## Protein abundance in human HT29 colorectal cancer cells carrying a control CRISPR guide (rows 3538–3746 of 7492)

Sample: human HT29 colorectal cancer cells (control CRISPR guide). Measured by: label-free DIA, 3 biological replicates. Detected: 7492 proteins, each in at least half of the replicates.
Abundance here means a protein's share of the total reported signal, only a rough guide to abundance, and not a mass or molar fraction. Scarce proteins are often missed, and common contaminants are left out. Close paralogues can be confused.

Symbol,Name,Share (ppm)
TIMM8A,Mitochondrial import inner membrane translocase subunit Tim8 A,20
ERCC6,DNA excision repair protein ERCC-6,20
KIF22,Kinesin-like protein KIF22,20
DNTTIP1,Deoxynucleotidyltransferase terminal-interacting protein 1,20
ARMC10,Armadillo repeat-containing protein 10,20
RPP38,Ribonuclease P protein subunit p38,20
SAR1B,Small COPII coat GTPase SAR1B,20
ABLIM1,Actin-binding LIM protein 1,20
DPH1,2-(3-amino-3-carboxypropyl)histidine synthase subunit 1,20
ACBD3,Golgi resident protein GCP60,20
EFNB1,Ephrin-B1,20
ZMYM4,Zinc finger MYM-type protein 4,20
SLC25A32,Solute carrier family 25 member 32,20
BRD2,Bromodomain-containing protein 2,20
ERBB2,Receptor tyrosine-protein kinase erbB-2,20
SCPEP1,Retinoid-inducible serine carboxypeptidase,20
SCRIB,Protein scribble homolog,20
TEAD1,Transcriptional enhancer factor TEF-1,20
RPS6KA4,Ribosomal protein S6 kinase alpha-4,20
RIN1,Ras and Rab interactor 1,20
EP400,E1A-binding protein p400,20
HSDL1,Inactive hydroxysteroid dehydrogenase-like protein 1,20
EEFSEC,Selenocysteine-specific elongation factor,20
MACROD1,ADP-ribose glycohydrolase MACROD1,20
WDR41,WD repeat-containing protein 41,20
IFRD2,Interferon-related developmental regulator 2,20
LIG3,DNA ligase 3,20
RPUSD2,Pseudouridylate synthase RPUSD2,20
ARHGAP17,Rho GTPase-activating protein 17,20
NFU1,"NFU1 iron-sulfur cluster scaffold homolog, mitochondrial",20
PLAA,Phospholipase A-2-activating protein,20
ITSN2,Intersectin-2,20
MTUS1,Microtubule-associated tumor suppressor 1,20
UBL4A,Ubiquitin-like protein 4A,20
UBP1,Upstream-binding protein 1,20
DDX28,Probable ATP-dependent RNA helicase DDX28,20
KLF16,Krueppel-like factor 16,20
AGAP3,"Arf-GAP with GTPase, ANK repeat and PH domain-containing protein 3",20
NARS2,Asparaginyl-tRNA synthetase,20
CDC42BPA,Serine/threonine-protein kinase MRCK alpha,20
EGR1,Early growth response protein 1,20
PHLDB2,Pleckstrin homology-like domain family B member 2,20
NT5E,5'-nucleotidase,20
AGO2,Protein argonaute-2,20
PHACTR4,Phosphatase and actin regulator 4,20
MGA,MAX gene-associated protein,20
METTL14,N(6)-adenosine-methyltransferase non-catalytic subunit METTL14,20
ADD1,Alpha-adducin,20
SUN2,SUN domain-containing protein 2,20
NT5C3A,Cytosolic 5'-nucleotidase 3A,20
SH2D4A,SH2 domain-containing protein 4A,20
ZCCHC4,rRNA N(6)-adenosine-methyltransferase ZCCHC4,20
ACAA2,"3-ketoacyl-CoA thiolase, mitochondrial",20
HEXA,Beta-hexosaminidase subunit alpha,20
NSD3,Histone-lysine N-methyltransferase NSD3,20
GLE1,mRNA export factor GLE1,20
AAGAB,Alpha- and gamma-adaptin-binding protein p34,20
VPS35L,VPS35 endosomal protein-sorting factor-like,20
SH3GLB1,Endophilin-B1,20
WRN,Bifunctional 3'-5' exonuclease/ATP-dependent helicase WRN,20
GOSR1,Golgi SNAP receptor complex member 1,20
CACTIN,Splicing factor Cactin,20
C1GALT1,Glycoprotein-N-acetylgalactosamine 3-beta-galactosyltransferase 1,20
FLYWCH2,FLYWCH family member 2,20
GINS3,DNA replication complex GINS protein PSF3,20
VPS37C,Vacuolar protein sorting-associated protein 37C,20
TATDN1,Deoxyribonuclease TATDN1,20
KIF20A,Kinesin-like protein KIF20A,20
TSR3,18S rRNA aminocarboxypropyltransferase,20
LCLAT1,Lysocardiolipin acyltransferase 1,20
TERF2IP,Telomeric repeat-binding factor 2-interacting protein 1,20
ALG5,Dolichyl-phosphate beta-glucosyltransferase,20
DOHH,Deoxyhypusine hydroxylase,19
RAB12,Ras-related protein Rab-12,19
PI4KA,Phosphatidylinositol 4-kinase alpha,19
ARMC6,Armadillo repeat-containing protein 6,19
ATF1,Cyclic AMP-dependent transcription factor ATF-1,19
CNPY3,Protein canopy homolog 3,19
FAHD1,"Oxaloacetate tautomerase FAHD1, mitochondrial",19
HOMER3,Homer protein homolog 3,19
TANC1,Protein TANC1,19
MKKS,Alternative protein MKKS,19
SNX4,Sorting nexin-4,19
PIGT,GPI-anchor transamidase component PIGT,19
SFSWAP,"Splicing factor, suppressor of white-apricot homolog",19
PRKAG1,5'-AMP-activated protein kinase subunit gamma-1,19
PRORP,Mitochondrial ribonuclease P catalytic subunit,19
EXOC7,Exocyst complex component 7,19
PHKG2,"Phosphorylase b kinase gamma catalytic chain, liver/testis isoform",19
DOCK7,Dedicator of cytokinesis protein 7,19
PRPF38A,Pre-mRNA-splicing factor 38A,19
ABT1,Activator of basal transcription 1,19
AUP1,Lipid droplet-regulating VLDL assembly factor AUP1,19
ARL8A,ADP-ribosylation factor-like protein 8A,19
NECAP1,Adaptin ear-binding coat-associated protein 1,19
PTGR2,Prostaglandin reductase 2,19
SIRT1,NAD-dependent protein deacetylase sirtuin-1,19
NDUFS6,"NADH dehydrogenase [ubiquinone] iron-sulfur protein 6, mitochondrial",19
TMEM205,Transmembrane protein 205,19
CHAC2,Glutathione-specific gamma-glutamylcyclotransferase 2,19
STK26,Serine/threonine-protein kinase 26,19
PM20D2,Xaa-Arg dipeptidase,19
BCR,Breakpoint cluster region protein,19
CDC25B,M-phase inducer phosphatase 2,19
EHHADH,Peroxisomal bifunctional enzyme,19
PPP2R5C,Serine/threonine-protein phosphatase 2A 56 kDa regulatory subunit gamma isoform,19
MAP4K3,Mitogen-activated protein kinase kinase kinase kinase 3,19
VPS13D,Intermembrane lipid transfer protein VPS13D,19
RAB38,Ras-related protein Rab-38,19
SNF8,Vacuolar-sorting protein SNF8,19
ITPK1,Inositol-tetrakisphosphate 1-kinase,19
RBM7,RNA-binding protein 7,19
CHST14,Carbohydrate sulfotransferase 14,19
PCYT1A,Choline-phosphate cytidylyltransferase A,19
TEX10,Testis-expressed protein 10,19
ZNF644,Zinc finger protein 644,19
SNAP29,Synaptosomal-associated protein 29,19
NDE1,Nuclear distribution protein nudE homolog 1,19
MAGED2,Melanoma-associated antigen D2,19
AGO1,Protein argonaute-1,19
RAB33B,Ras-related protein Rab-33B,19
GPAA1,GPI-anchor transamidase component GPAA1,19
FUCA1,Tissue alpha-L-fucosidase,19
LNPK,Endoplasmic reticulum junction formation protein lunapark,19
ENPP4,Bis(5'-adenosyl)-triphosphatase ENPP4,19
SENP2,Sentrin-specific protease 2,19
RCOR1,REST corepressor 1,19
VPS72,Vacuolar protein sorting-associated protein 72 homolog,19
CCND1,G1/S-specific cyclin-D1,19
SDF2,Stromal cell-derived factor 2,19
MCU,"Calcium uniporter protein, mitochondrial",19
SURF1,Surfeit locus protein 1,19
ITGB5,Integrin beta-5,19
RABGAP1,Rab GTPase-activating protein 1,19
MYO1E,Unconventional myosin-Ie,19
TRAPPC9,Trafficking protein particle complex subunit 9,19
CNOT9,CCR4-NOT transcription complex subunit 9,19
KCTD10,BTB/POZ domain-containing adapter for CUL3-mediated RhoA degradation protein 3,19
RRP7A,Ribosomal RNA-processing protein 7 homolog A,19
PRAF2,PRA1 family protein 2,19
RABEPK,Rab9 effector protein with kelch motifs,19
HSPA13,Heat shock 70 kDa protein 13,19
MED15,Mediator of RNA polymerase II transcription subunit 15,19
PARS2,"Probable proline--tRNA ligase, mitochondrial",19
TERF2,Telomeric repeat-binding factor 2,19
SHARPIN,Sharpin,19
ADPGK,ADP-dependent glucokinase,19
RETREG3,Reticulophagy regulator 3,19
SPC25,Kinetochore protein Spc25,19
SEC24A,Protein transport protein Sec24A,19
TRIM24,Transcription intermediary factor 1-alpha,19
MALT1,Mucosa-associated lymphoid tissue lymphoma translocation protein 1,19
ENOSF1,Mitochondrial enolase superfamily member 1,19
TUBGCP6,Gamma-tubulin complex component 6,19
CHD8,Chromodomain-helicase-DNA-binding protein 8,19
STX18,Syntaxin-18,19
STAM2,Signal transducing adapter molecule 2,19
PNPLA6,Patatin-like phospholipase domain-containing protein 6,19
FOXRED1,FAD-dependent oxidoreductase domain-containing protein 1,19
TPMT,Thiopurine S-methyltransferase,18
CHEK2,Serine/threonine-protein kinase Chk2,18
SRCIN1,SRC kinase signaling inhibitor 1,18
ERRFI1,ERBB receptor feedback inhibitor 1,18
CYB5A,Cytochrome b5,18
GPHN,Gephyrin,18
YTHDF1,YTH domain-containing family protein 1,18
PAAF1,Proteasomal ATPase-associated factor 1,18
CRLF3,Cytokine receptor-like factor 3,18
AMFR,E3 ubiquitin-protein ligase AMFR,18
CIAO2A,Cytosolic iron-sulfur assembly component 2A,18
PTGFRN,Prostaglandin F2 receptor negative regulator,18
CTU1,Cytoplasmic tRNA 2-thiolation protein 1,18
HECTD3,E3 ubiquitin-protein ligase HECTD3,18
ZNF16,Zinc finger protein 16,18
GNL3L,Guanine nucleotide-binding protein-like 3-like protein,18
VCPIP1,Deubiquitinating protein VCPIP1,18
DHX32,Putative pre-mRNA-splicing factor ATP-dependent RNA helicase DHX32,18
QTRT1,Queuine tRNA-ribosyltransferase catalytic subunit 1,18
AKAP10,"A-kinase anchor protein 10, mitochondrial",18
DHX57,Putative ATP-dependent RNA helicase DHX57,18
RC3H2,Roquin-2,18
HPS3,BLOC-2 complex member HPS3,18
WIPF2,WAS/WASL-interacting protein family member 2,18
SLU7,Pre-mRNA-splicing factor SLU7,18
CDCA7L,Cell division cycle-associated 7-like protein,18
RAD54B,DNA repair and recombination protein RAD54B,18
DNAJC16,DnaJ homolog subfamily C member 16,18
PYM1,Partner of Y14 and mago,18
SETD1A,Histone-lysine N-methyltransferase SETD1A,18
MED23,Mediator of RNA polymerase II transcription subunit 23,18
POLG,DNA polymerase subunit gamma-1,18
TMEM14C,Transmembrane protein 14C,18
LYRM1,LYR motif-containing protein 1,18
PDPR,"Pyruvate dehydrogenase phosphatase regulatory subunit, mitochondrial",18
CCDC59,Thyroid transcription factor 1-associated protein 26,18
PEX13,Peroxisomal membrane protein PEX13,18
GLMN,Glomulin,18
SPINT2,Kunitz-type protease inhibitor 2,18
GAK,Cyclin-G-associated kinase,18
TRUB2,"Pseudouridylate synthase TRUB2, mitochondrial",18
CDCA3,Cell division cycle-associated protein 3,18
ENO3,Beta-enolase,18
SELENOH,Selenoprotein H,18
HCCS,Holocytochrome c-type synthase,18
TTI2,TELO2-interacting protein 2,18
CDT1,DNA replication factor Cdt1,18
ARIH1,E3 ubiquitin-protein ligase ARIH1,18
KLC3,Kinesin light chain 3,18
GCA,Grancalcin,18